## Streptococcus pneumoniae SP_2096 (N-acetyldiaminopimelate deacetylase)

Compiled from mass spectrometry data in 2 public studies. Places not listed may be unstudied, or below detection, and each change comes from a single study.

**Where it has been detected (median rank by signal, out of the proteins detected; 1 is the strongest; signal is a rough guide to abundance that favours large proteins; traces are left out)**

• cultured cells  #430 of 1100 (2 studies, 350 to 500)

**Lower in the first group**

• in vivo-mimicking metal medium (IVM-CDM) vs standard CDM — Streptococcus pneumoniae strain BHN100 cultured to exponential phase — 1.8× (n=3)
• in vivo-mimicking metal medium (IVM-CDM) vs standard CDM — Streptococcus pneumoniae strain BHN418 cultured to exponential phase — 2.3× (n=3)